== Rattus norvegicus Kndc1 – Kinase non-catalytic C-lobe domain-containing protein 1 ==

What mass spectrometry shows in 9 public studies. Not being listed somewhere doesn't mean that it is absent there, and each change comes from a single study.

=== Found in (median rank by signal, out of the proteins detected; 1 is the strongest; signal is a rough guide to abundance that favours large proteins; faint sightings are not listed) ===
hippocampus	no. 2600 of 6800 (4 studies, 1900 to 5100)
frontal cortex	no. 2800 of 6700 (1 study)
trigeminal ganglion	no. 2900 of 4800 (1 study)
cerebellar white matter	no. 3100 of 4900 (1 study)
spinal cord	no. 3700 of 6700 (2 studies)